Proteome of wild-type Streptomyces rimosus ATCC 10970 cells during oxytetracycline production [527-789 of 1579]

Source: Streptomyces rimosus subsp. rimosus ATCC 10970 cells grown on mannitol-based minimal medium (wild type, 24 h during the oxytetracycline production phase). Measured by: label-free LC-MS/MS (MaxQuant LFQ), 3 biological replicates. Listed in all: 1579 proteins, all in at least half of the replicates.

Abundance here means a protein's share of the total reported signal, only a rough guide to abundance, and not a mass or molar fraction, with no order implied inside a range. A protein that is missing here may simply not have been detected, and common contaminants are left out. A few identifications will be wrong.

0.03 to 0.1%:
  SRIMR7_15070 (Beta-hexosaminidase)
  SRIMR7_35860 (Glycogen accumulation regulator GarA)
  SRIMR7_35870 (BFN domain-containing protein)

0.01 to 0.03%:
  SRIMR7_00165 (Vitamin D(3) 25-hydroxylase)
  SRIMR7_00440 (Pyridoxamine 5-phosphate oxidase)
  SRIMR7_00520 (1D-myo-inositol 2-acetamido-2-deoxy-alpha-D-glucopyranoside deacetylase)
  SRIMR7_00695 (Streptothricin hydrolase)
  SRIMR7_00745 (Calcineurin-like phosphoesterase)
  SRIMR7_00990 (UPF0225 protein SRIMR7_00990)
  SRIMR7_01125 (Glycerophosphoryl diester phosphodiesterase)
  SRIMR7_01130 (RNA polymerase-binding protein RbpA)
  SRIMR7_01140 (Glyoxalase-like domain protein)
  SRIMR7_01165 (N-substituted formamide deformylase precursor)
  SRIMR7_01190 (Threonine synthase)
  SRIMR7_01845 (Alkyl hydroperoxide reductase AhpD)
  SRIMR7_01950 (Acetyltransferase (GNAT) family protein)
  SRIMR7_04635 (Pyridoxamine 5-phosphate oxidase)
  SRIMR7_04920 (Oligopeptide-binding protein AppA precursor)
  SRIMR7_05175 (Universal stress protein family protein)
  SRIMR7_05760 (Protein tyrosine phosphatase)
  SRIMR7_05775 (1-deoxy-D-xylulose-5-phosphate synthase)
  SRIMR7_05800 ((2E,6E)-farnesyl diphosphate synthase)
  SRIMR7_05840 (Glycerol-1-phosphate dehydrogenase)
  SRIMR7_06020 (Fatty acid oxidation complex subunit alpha)
  SRIMR7_06390 (Methylmalonyl-CoA mutase large subunit)
  SRIMR7_06445 (putative quinol monooxygenase YgiN)
  SRIMR7_06470 (Putative L,D-transpeptidase LppS precursor)
  SRIMR7_06975 (metal-dependent hydrolase)
  SRIMR7_07005 (Mandelate racemase)
  SRIMR7_07090 (Glyoxalase-like domain protein)
  SRIMR7_07230 (Methylmalonyl-CoA mutase)
  SRIMR7_07240 (Bifunctional protein PaaZ)
  SRIMR7_07360 (NAD-dependent protein deacetylase)
  SRIMR7_07365 (Octanoyltransferase LipM)
  SRIMR7_07430 (Gamma-glutamylputrescine oxidoreductase)
  SRIMR7_07445 (3-oxoacyl-[acyl-carrier-protein] reductase FabG1)
  SRIMR7_07590 (ATP-dependent Clp protease ATP-binding subunit ClpC)
  SRIMR7_07730 (KHG/KDPG aldolase)
  SRIMR7_07735 (Guanyl-specific ribonuclease Sa3 precursor)
  SRIMR7_07925 (Long-chain-fatty-acid--CoA ligase)
  SRIMR7_08370 (Cocaine esterase)
  SRIMR7_08445 (Phosphoheptose isomerase 1)
  SRIMR7_08490 (Phosphotransferase enzyme family protein)
  SRIMR7_08785 (1-deoxy-D-xylulose-5-phosphate synthase)
  SRIMR7_09485 (putative siderophore-binding lipoprotein YfiY precursor)
  SRIMR7_09495 (L-noviosyl transferase)
  SRIMR7_09500 (2OG-Fe dioxygenase family protein)
  SRIMR7_09920 (Transcriptional regulatory protein TcrA)
  SRIMR7_09960 (3-mercaptopyruvate sulfurtransferase)
  SRIMR7_09965 (27 kDa antigen Cfp30B)
  SRIMR7_09980 (Phosphodiesterase)
  SRIMR7_10180 (General stress protein 16U)
  SRIMR7_10310 (Glutamine transport ATP-binding protein GlnQ)
  SRIMR7_10355 (recombinase A)
  SRIMR7_10465 (Response regulator PleD)
  SRIMR7_10470 (Sensor histidine kinase RcsC)
  SRIMR7_10510 (4-hydroxy-tetrahydrodipicolinate synthase)
  SRIMR7_10515 (Thymidylate synthase ThyX)
  SRIMR7_10725 (Ribosome maturation factor RimP)
  SRIMR7_10760 (4-hydroxy-3-methylbut-2-en-1-yl diphosphate synthase)
  SRIMR7_10780 (Acyl-CoA dehydrogenase)
  SRIMR7_10795 (NADP-dependent glyceraldehyde-3-phosphate dehydrogenase)
  SRIMR7_10815 (4-aminobutyrate aminotransferase GabT)
  SRIMR7_11015 (Uridylate kinase)
  SRIMR7_11090 (50S ribosomal protein L19)
  SRIMR7_11195 (Signal recognition particle receptor FtsY)
  SRIMR7_11265 (50S ribosomal protein L32)
  SRIMR7_11270 (DUF177 domain-containing protein)
  SRIMR7_11360 (3-isopropylmalate dehydratase small subunit)
  SRIMR7_11760 (DNA ligase)
  SRIMR7_12015 (putative enoyl-CoA hydratase echA8)
  SRIMR7_12235 (Catalase)
  SRIMR7_12355 (Methylmalonyl-CoA mutase)
  SRIMR7_12400 (Ser or Arg-related nuclear matrix protein)
  SRIMR7_12450 (Chromosome partition protein Smc)
  SRIMR7_12555 (ATP synthase epsilon chain)
  SRIMR7_12705 (Linear gramicidin synthase subunit D)
  SRIMR7_12720 (3-oxoacyl-[acyl-carrier-protein] synthase 3)
  SRIMR7_12730 (D-alanine--poly(phosphoribitol) ligase subunit 2)
  SRIMR7_12745 (Polyketide synthase PksJ)
  SRIMR7_12750 (fructoselysine 3-epimerase)
  SRIMR7_12860 (sensory histidine kinase CreC)
  SRIMR7_13025 (Alcohol dehydrogenase)
  SRIMR7_13050 (Glutamine transport ATP-binding protein GlnQ)
  SRIMR7_13420 (3-phosphoshikimate 1-carboxyvinyltransferase)
  SRIMR7_13490 (Uncharacterized protein)
  SRIMR7_13580 (Putative glutaredoxin)
  SRIMR7_13595 (Succinyl-diaminopimelate desuccinylase)
  SRIMR7_13680 (putative HTH-type transcriptional regulator TtgW)
  SRIMR7_13695 (Ferritin-like domain-containing protein)
  SRIMR7_13700 (DEAD-box ATP-dependent RNA helicase CshA)
  SRIMR7_13810 (1,2-epoxyphenylacetyl-CoA isomerase)
  SRIMR7_13850 (LL-diaminopimelate aminotransferase)
  SRIMR7_14125 (Ribosome-binding ATPase YchF)
  SRIMR7_14135 (Polyphosphate glucokinase)
  SRIMR7_14305 (L-glyceraldehyde 3-phosphate reductase)
  SRIMR7_14495 (Phosphoenolpyruvate carboxykinase)
  SRIMR7_14545 (Mycothiol S-conjugate amidase)
  SRIMR7_14565 (Daunorubicin/doxorubicin resistance ATP-binding protein DrrA)
  SRIMR7_14675 (Bifunctional ligase/repressor BirA)
  SRIMR7_14680 (putative propionyl-CoA carboxylase beta chain 5)
  SRIMR7_14765 (NAD(P)H dehydrogenase (quinone))
  SRIMR7_14775 (Purine nucleoside phosphorylase)
  SRIMR7_14810 (Deoxyribose-phosphate aldolase)
  SRIMR7_14820 (NAD/NADP-dependent betaine aldehyde dehydrogenase)
  SRIMR7_15495 (Methylmalonyl-CoA mutase)
  SRIMR7_15820 (Pyridoxine/pyridoxamine 5-phosphate oxidase)
  SRIMR7_15970 (General stress protein 69)
  SRIMR7_16350 (Putative TrmH family tRNA/rRNA methyltransferase)
  SRIMR7_16370 (2-C-methyl-D-erythritol 4-phosphate cytidylyltransferase)
  SRIMR7_16460 (CHAD domain protein)
  SRIMR7_16485 (Mycothiol acetyltransferase)
  SRIMR7_16630 (Ferric nitrobindin-like protein)
  SRIMR7_16655 (Aminomethyltransferase)
  SRIMR7_16675 (Enhanced intracellular survival protein)
  SRIMR7_16680 (Ankyrin repeats (3 copies))
  SRIMR7_16795 (Phosphate transport system permease protein PstC)
  SRIMR7_16815 (Putative pit accessory protein)
  SRIMR7_16935 (Pyrroline-5-carboxylate reductase)
  SRIMR7_17070 (Transcriptional regulatory protein CseB)
  SRIMR7_17185 (Multifunctional cyclase-dehydratase-3-O-methyl transferase TcmN)
  SRIMR7_17310 (Hypoxanthine phosphoribosyltransferase)
  SRIMR7_17320 (Coenzyme F420 biosynthesis-associated protein)
  SRIMR7_17645 (DNA topoisomerase 1)
  SRIMR7_17665 (Ribosomal RNA small subunit methyltransferase C)
  SRIMR7_17680 (Serine-protein kinase RsbW)
  SRIMR7_18250 (Methyltransferase type 11 domain-containing protein)
  SRIMR7_18405 (tRNA adenosine deaminase-associated protein)
  SRIMR7_18800 (Long-chain-fatty-acid--CoA ligase)
  SRIMR7_19065 (Putative serine protease HhoA precursor)
  SRIMR7_19080 (preprotein translocase subunit SecA)
  SRIMR7_19410 (Cupin domain protein)
  SRIMR7_19425 (Cystathionine gamma-synthase)
  SRIMR7_19485 (Soluble hydrogenase 42 kDa subunit)
  SRIMR7_19575 (Single-stranded DNA-binding protein 2)
  SRIMR7_19590 (Lipid II:glycine glycyltransferase)
  SRIMR7_19595 (alanine racemase)
  SRIMR7_19840 (Serine/threonine-protein kinase PknB)
  SRIMR7_19855 (PP2C-family Ser/Thr phosphatase)
  SRIMR7_20145 (UDP-glucose 6-dehydrogenase YwqF)
  SRIMR7_20170 (2-oxoglutaramate amidase)
  SRIMR7_20240 (Acyl-CoA dehydrogenase)
  SRIMR7_20280 (Putative restriction endonuclease domain-containing protein)
  SRIMR7_20410 (Aerobic cobaltochelatase subunit CobN)
  SRIMR7_20790 (Orotate phosphoribosyltransferase)
  SRIMR7_21015 (Phosphoribosylaminoimidazole-succinocarboxamide synthase)
  SRIMR7_21095 (Amidophosphoribosyltransferase precursor)
  SRIMR7_21100 (Phosphoribosylformylglycinamidine cyclo-ligase)
  SRIMR7_21110 (Valine dehydrogenase)
  SRIMR7_21295 (Major myo-inositol transporter IolT)
  SRIMR7_21565 (putative glycosyl hydrolase)
  SRIMR7_21630 (NADP-dependent 3-hydroxy acid dehydrogenase YdfG)
  SRIMR7_21760 (3-octaprenyl-4-hydroxybenzoate carboxy-lyase)
  SRIMR7_21870 (Aminodeoxyfutalosine synthase)
  SRIMR7_21880 (Putative restriction endonuclease domain-containing protein)
  SRIMR7_21945 (NADH-quinone oxidoreductase subunit 1)
  SRIMR7_21960 (NADH-quinone oxidoreductase subunit 9)
  SRIMR7_21975 (NADH-quinone oxidoreductase subunit L)
  SRIMR7_22185 (50S ribosomal protein L33 2)
  SRIMR7_22340 (30S ribosomal protein S19)
  SRIMR7_22365 (30S ribosomal protein S17)
  SRIMR7_22410 (50S ribosomal protein L30)
  SRIMR7_22435 (Translation initiation factor IF-1)
  SRIMR7_22520 (Bifunctional NAD(P)H-hydrate repair enzyme Nnr)
  SRIMR7_23900 (Putative L,D-transpeptidase LppS precursor)
  SRIMR7_24025 (Acyl-homoserine lactone acylase QuiP precursor)
  SRIMR7_24585 (Secreted protein)
  SRIMR7_24945 (UDP-glucose 6-dehydrogenase YwqF)
  SRIMR7_24950 (Acyl-CoA dehydrogenase)
  SRIMR7_25050 (2-phospho-L-lactate transferase)
  SRIMR7_25095 (UPF0434 protein SRIMR7_25095)
  SRIMR7_25100 (bifunctional phosphoglucose/phosphomannose isomerase)
  SRIMR7_25110 (ferrous iron efflux protein F)
  SRIMR7_25185 (DNA-binding response regulator MtrA)
  SRIMR7_25500 (DUF3039 domain-containing protein)
  SRIMR7_25690 (CysO-cysteine peptidase)
  SRIMR7_25760 (dITP/XTP pyrophosphatase)
  SRIMR7_26010 (SPFH domain / Band 7 family protein)
  SRIMR7_26265 (Acyl-CoA dehydrogenase)
  SRIMR7_26310 (ATP-binding protein)
  SRIMR7_26810 (4-hydroxybenzoyl-CoA reductase subunit beta)
  SRIMR7_26940 (Aminopeptidase N)
  SRIMR7_27170 (50S ribosomal protein L21)
  SRIMR7_27350 (Elongation factor 4)
  SRIMR7_27405 (Chaperone protein DnaJ)
  SRIMR7_27430 (HIT-like protein)
  SRIMR7_27515 (Cytidine deaminase)
  SRIMR7_27665 (Pyruvate, phosphate dikinase)
  SRIMR7_27820 (Hemerythrin HHE cation binding domain protein)
  SRIMR7_28185 (Malonyl CoA-acyl carrier protein transacylase)
  SRIMR7_28210 (General stress protein 69)
  SRIMR7_28275 (Putative peroxiredoxin)
  SRIMR7_28680 (Prenyltransferase and squalene oxidase repeat protein)
  SRIMR7_29640 (prephenate dehydrogenase)
  SRIMR7_29765 (DSBA-like thioredoxin domain protein)
  SRIMR7_29830 (glycogen branching enzyme)
  SRIMR7_29910 (DUF397 domain-containing protein)
  SRIMR7_30015 (DUF4191 domain-containing protein)
  SRIMR7_30190 (PspA-associated domain-containing protein)
  SRIMR7_30225 (Iron-sulfur cluster insertion protein ErpA)
  SRIMR7_30280 (Menaquinol-cytochrome c reductase cytochrome c subunit)
  SRIMR7_30290 (Cytochrome b6)
  SRIMR7_30305 (DNA-binding transcriptional regulator AsnC)
  SRIMR7_30360 (Polyketide cyclase / dehydrase and lipid transport)
  SRIMR7_30395 (Thermostable monoacylglycerol lipase)
  SRIMR7_30600 (UDP-N-acetylmuramoyl-L-alanyl-D-glutamate--2,6-diaminopimelate ligase)
  SRIMR7_30605 (UDP-N-acetylmuramoyl-tripeptide--D-alanyl-D-alanine ligase)
  SRIMR7_30660 (Cell wall synthesis protein Wag31)
  SRIMR7_30670 (RNA polymerase-binding transcription factor DksA)
  SRIMR7_30715 (Disulfide bond formation protein D precursor)
  SRIMR7_30725 (DUF2252 domain-containing protein)
  SRIMR7_30775 (Histidinol dehydrogenase)
  SRIMR7_30795 (Imidazole glycerol phosphate synthase subunit HisH)
  SRIMR7_30810 (Imidazole glycerol phosphate synthase subunit HisF)
  SRIMR7_30865 (Mycothiol-dependent maleylpyruvate isomerase metal-binding domain-containing protein)
  SRIMR7_30900 (Tryptophan synthase beta chain)
  SRIMR7_31120 (putative transcriptional regulatory protein pdtaR)
  SRIMR7_31290 (UvrABC system protein B)
  SRIMR7_31335 (UvrABC system protein A)
  SRIMR7_31345 (Ribose operon repressor)
  SRIMR7_31520 (FeS cluster assembly protein SufB)
  SRIMR7_31540 (putative cysteine desulfurase)
  SRIMR7_31620 (Uncharacterized protein)
  SRIMR7_31670 (General stress protein 16U)
  SRIMR7_31770 (L-ectoine synthase)
  SRIMR7_31870 (Glyoxalase-like domain protein)
  SRIMR7_32180 (Tetratricopeptide repeat protein)
  SRIMR7_32210 (putative hydrolase YutF)
  SRIMR7_32335 (Alanine dehydrogenase)
  SRIMR7_32340 (Sporulation initiation inhibitor protein Soj)
  SRIMR7_32405
  SRIMR7_32880 (putative enoyl-CoA hydratase 1)
  SRIMR7_33110 (Ubiquinone biosynthesis O-methyltransferase)
  SRIMR7_33185 (exonuclease V subunit alpha)
  SRIMR7_33215 (DUF3090 domain-containing protein)
  SRIMR7_33340 (Glycerol kinase)
  SRIMR7_33355 (Methionine synthase)
  SRIMR7_33375 (Transcriptional regulatory protein LiaR)
  SRIMR7_33410 (Depupylase)
  SRIMR7_33450 (FK506-binding protein)
  SRIMR7_33475 (Sec-independent protein translocase protein TatAd)
  SRIMR7_33510 (5-3 exonuclease)
  SRIMR7_33660 (3-hydroxybutyryl-CoA dehydrogenase)
  SRIMR7_33865 (Arginine repressor)
  SRIMR7_34005 (Uroporphyrinogen-III C-methyltransferase)
  SRIMR7_34145 (Threonine--tRNA ligase)
  SRIMR7_34210 (putative transcriptional regulatory protein)
  SRIMR7_34235 (preprotein translocase subunit SecD)
  SRIMR7_34375 (Bifunctional protein PyrR)
  SRIMR7_34480 (Ribulose-phosphate 3-epimerase)
  SRIMR7_34695 (putative acetyltransferase)
  SRIMR7_34780 (DinB superfamily protein)
  SRIMR7_34995 (General stress protein 16U)
  SRIMR7_35400 (27 kDa antigen Cfp30B)
  SRIMR7_35800 (Acetyl-coenzyme A synthetase)
  SRIMR7_36175 (putative acetyltransferase)
  SRIMR7_36805 (DUF6895 domain-containing protein)
  SRIMR7_37040 (Redox sensor histidine kinase response regulator DevS)
  SRIMR7_37165 (DinB superfamily protein)
  SRIMR7_37735 (Cystathionine gamma-synthase)
  SRIMR7_37900 (6-phosphofructokinase 1)
  SRIMR7_37905 (Cobyrinic acid A,C-diamide synthase)
  SRIMR7_37910 (UDP-N-acetylmuramoyl-L-alanyl-D-glutamate synthetase)